Drosophila melanogaster CG13657 (IP12282p)

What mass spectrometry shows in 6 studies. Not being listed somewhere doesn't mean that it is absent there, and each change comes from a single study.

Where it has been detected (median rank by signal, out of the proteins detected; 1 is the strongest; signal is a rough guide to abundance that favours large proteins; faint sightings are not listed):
- whole body [no. 1200 of 4300 (2 studies, 770 to 1600)]
- head [no. 2500 of 5100 (2 studies, 1500 to 3400)]
- larva [no. 2800 of 5100 (2 studies, 2500 to 3200)]
- prepupa [no. 4600 of 6900 (1 study)]

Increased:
- dissected guts of adult male Drosophila melanogaster | P. entomophila infection (6 h) vs uninfected | 2.7-fold (n=5)
- dissected guts of adult male Drosophila melanogaster | P. entomophila infection (16 h) vs uninfected | 3.5-fold (n=5)
- dissected guts of adult female Drosophila melanogaster | P. entomophila infection (16 h) vs uninfected | 3.7-fold (n=5)
- whole third instar Drosophila melanogaster larvae | heterozygous dilp1 mutation vs mtDNA mutator alone | 2-fold (n=4)
- whole third instar Drosophila melanogaster larvae | heterozygous tim14 mutation vs mtDNA mutator alone | 1.7-fold (n=4)

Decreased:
- whole third instar Drosophila melanogaster larvae | POLγ exonuclease-deficient mtDNA mutator vs tamas wild-type control | 1.8-fold (n=4)